## Schizosaccharomyces pombe T-complex protein 1 subunit gamma (cct3)

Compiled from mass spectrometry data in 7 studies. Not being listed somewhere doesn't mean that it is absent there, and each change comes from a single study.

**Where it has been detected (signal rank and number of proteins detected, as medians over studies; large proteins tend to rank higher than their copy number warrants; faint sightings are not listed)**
- cultured cells	rank 330 of 1800 (4 studies, 220 to 510)

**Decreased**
- phosphate-free medium for 8 h vs before starvation [Schizosaccharomyces pombe whole-cell lysates]: 1.4-fold
- phosphate-free medium for 12 h vs before starvation [Schizosaccharomyces pombe whole-cell lysates]: 1.5-fold
- phosphate-free medium for 24 h vs before starvation [Schizosaccharomyces pombe whole-cell lysates]: 1.8-fold

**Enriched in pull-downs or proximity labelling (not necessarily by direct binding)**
- Hap2-GFP pull-down vs untagged control [anti-GFP pull-downs from fission yeast cells]: 2.4-fold (n=3)
- Epe1ΔN150-GFP pull-down vs untagged control [anti-GFP pull-downs from Schizosaccharomyces pombe cells]: 3.8-fold (n=3)